## TG 49:0

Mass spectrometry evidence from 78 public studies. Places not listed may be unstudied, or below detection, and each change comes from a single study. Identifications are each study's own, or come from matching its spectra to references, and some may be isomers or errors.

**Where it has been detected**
- blood plasma (Homo sapiens)  12 studies
- blood serum (Homo sapiens)  8 studies
- liver (Mus musculus)  6 studies
- blood plasma (Rattus norvegicus)  4 studies
- subcutaneous adipose tissue (Homo sapiens)  3 studies
- feces (Homo sapiens)  3 studies
- cecal contents (Mus musculus)  3 studies
- sciatic nerve (Mus musculus)  3 studies
- blood plasma (Mus musculus)  3 studies
- visceral adipose tissue (Homo sapiens)  2 studies
- Huh-7 Lok cells (Homo sapiens)  2 studies
- liver (Homo sapiens)  2 studies
- bone marrow-derived macrophages (Mus musculus)  2 studies
- kidney (Mus musculus)  2 studies
- lung airways (Mus musculus)  2 studies
- blood plasma (Bos taurus)  1 study
- uterine flush (Bos taurus)  1 study
- follicular fluid (Bos taurus)  1 study
- duodenum (Canis lupus familiaris)  1 study
- ileum (Canis lupus familiaris)  1 study
- MDA-MB-468 cells (Homo sapiens)  1 study
- adipocytes (Homo sapiens)  1 study
- urine (Homo sapiens)  1 study
- dried blood spots (Homo sapiens)  1 study
- Huh7 cells (Homo sapiens)  1 study
- GSC 8-11 cells (Homo sapiens)  1 study
- pancreatic cyst fluid (Homo sapiens)  1 study
- skeletal muscle (Homo sapiens)  1 study
- muscle (Homo sapiens)  1 study
- CD4+ T cells (Homo sapiens)  1 study
- breast milk (Homo sapiens)  1 study
- prostate (Homo sapiens)  1 study
- 22Rv1 cells (Homo sapiens)  1 study
- HCT116 cells (Homo sapiens)  1 study
- thyroid (Homo sapiens)  1 study
- Hep3B cells (Homo sapiens)  1 study
- proximal small intestine (Mus musculus)  1 study
- distal small intestine (Mus musculus)  1 study
- retina (Mus musculus)  1 study
- dorsal root ganglion (Mus musculus)  1 study
- macrophages (Mus musculus)  1 study
- skeletal muscle (Mus musculus)  1 study
- cecum (Mus musculus)  1 study
- cecum (Mus musculus with Bacteroides thetaiotaomicron)  1 study
- ear skin (Mus musculus)  1 study
- heart (Mus musculus)  1 study
- inguinal adipose tissue (Mus musculus)  1 study
- perigonadal adipose tissue (Mus musculus)  1 study
- MC38 tumor (Mus musculus)  1 study
- visceral adipose tissue (Mus musculus)  1 study
- cerebral cortex (Mus musculus)  1 study
- feces (Mus musculus)  1 study
- CD4+ T cells (Mus musculus)  1 study
- portal vein plasma (Mus musculus)  1 study
- supraspinatus muscle (Rattus norvegicus)  1 study
- distal colon (Rattus norvegicus)  1 study
- colon (Rattus norvegicus)  1 study
- intestinal neoplasm (Rattus norvegicus)  1 study
- blood serum (Rattus norvegicus)  1 study
- feces (microbial community with Homo sapiens)  1 study

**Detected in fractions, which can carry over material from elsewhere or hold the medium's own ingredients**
- cultured cells, culture medium (Veillonella parvula)  1 study

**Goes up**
- whole grain high-amylose flour diet vs whole grain waxy flour diet, in blood plasma of rats: 1.5× (n=9)
- after meal vs before meal, control low-fat diet, in blood plasma of rats fed a low-fat control diet: 1.9× (n=10)
- high-fat diet vs low-fat control diet, before meal, in blood plasma of rats fed a high-fat diet vs blood plasma of rats fed a low-fat control diet: 2× (n=10)
- diabetes vs non-diabetic controls, in serum from older men: 2.5× (n=5)
- high-fat diet (placebo water) vs chow diet, in cecal contents of 129S6/SvEvTac mice: 3.2× (n=4)
- fish oil vs control, in colon of rats: 2.5× (n=3)
- spt deletion vs wild type, in Bacteroides thetaiotaomicron VPI-5482 cultures grown in minimal medium with lactose: 1.7× (n=3)
- diabetes vs non-diabetic controls, in dried blood spots from older men: 3.1× (n=5)
- outer layer of 3D spheroid vs 2D monolayer, in human HCT 116 colon carcinoma cells: 1.6× (n=4)

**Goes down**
- 6 months vs baseline on the Ornish diet, in plasma of obese postmenopausal breast cancer survivors on the Ornish diet weight-loss program: 2.3× (n=10)
- vegan diet vs omnivore diet, in stool of healthy adult volunteers: 5.7× (n=8)
- oleic acid (24 h) vs basal medium, in wild-type PNPLA3 cells, in human Hep3B cells expressing wild-type PNPLA3: 2.6× (n=12)
- oleic acid (24 h) vs basal medium, in PNPLA3(I148M) cells, in human Hep3B cells expressing PNPLA3(I148M): 2.3× (n=12)
- db/db diabetic vs db/m control, in sciatic nerve of mice: 1.9× (n=10)